## UBE2V2 (Ubiquitin-conjugating enzyme E2 variant 2) in Gallus gallus [Q5F3Z3]

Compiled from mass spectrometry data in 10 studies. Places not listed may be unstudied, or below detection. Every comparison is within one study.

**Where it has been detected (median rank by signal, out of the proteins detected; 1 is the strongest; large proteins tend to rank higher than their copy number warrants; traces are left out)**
brain: #540 of 6300 (1 study)
midbrain: #860 of 5800 (1 study)
liver: #860 of 5300 (1 study)
breast muscle: #720 of 1300 (1 study)
DT40 cells: #2000 of 5100 (2 studies, 1900 to 2100)
chondrogenic micromass culture: #2300 of 5900 (1 study)
DF-1 cells: #2000 of 2800 (1 study)
bursa of Fabricius (Gallus gallus with Reticuloendotheliosis virus): #3800 of 5600 (1 study)

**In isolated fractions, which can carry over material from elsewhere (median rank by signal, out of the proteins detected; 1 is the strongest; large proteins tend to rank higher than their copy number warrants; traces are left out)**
DT40 cells, chromatin: #1500 of 5700 (1 study)

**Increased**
day 15 vs day 1 of chondrogenic culture [chondrogenic micromass cultures from chicken embryonic limb bud chondroprogenitor cells]: 2.3x (n=3)
day 6 vs day 1 of chondrogenic culture [chondrogenic micromass cultures from chicken embryonic limb bud chondroprogenitor cells]: 1.7x (n=3)

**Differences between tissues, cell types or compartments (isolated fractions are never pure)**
migrasomes (trypsin) vs cell body [Gallus gallus embryo cells]: 1.5x lower (n=2)